Title: PF3D7_0627100 (Ankyrin-repeat protein, putative), Plasmodium falciparum

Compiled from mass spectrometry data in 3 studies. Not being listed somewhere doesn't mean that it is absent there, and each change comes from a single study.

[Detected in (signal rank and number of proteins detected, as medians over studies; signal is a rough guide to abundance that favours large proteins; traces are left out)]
cultured cells  rank 2100 of 3800 (2 studies, 2000 to 2100)
gametocytes  rank 2300 of 4300 (1 study)
asexual blood stage (Plasmodium falciparum with Homo sapiens)  rank 3400 of 5900 (1 study)

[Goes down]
GD1 knockout vs wild type, day 5 — Plasmodium falciparum gametocytes in cultured human red blood cells — 1.6x (n=5)